Title: Felis catus NDUFB10, NADH dehydrogenase [ubiquinone] 1 beta subcomplex subunit 10

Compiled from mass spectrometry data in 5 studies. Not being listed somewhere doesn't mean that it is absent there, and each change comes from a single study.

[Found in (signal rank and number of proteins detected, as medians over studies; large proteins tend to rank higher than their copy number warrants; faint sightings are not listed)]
* connective tissue; #73 of 1800 (1 study)
* skeletal muscle; #350 of 2100 (1 study)
* heart; #210 of 530 (1 study)
* oocytes; #580 of 3200 (1 study)
* brain; #420 of 1300 (1 study)
* renal cortex; #810 of 2600 (1 study)
* renal medulla; #970 of 2400 (1 study)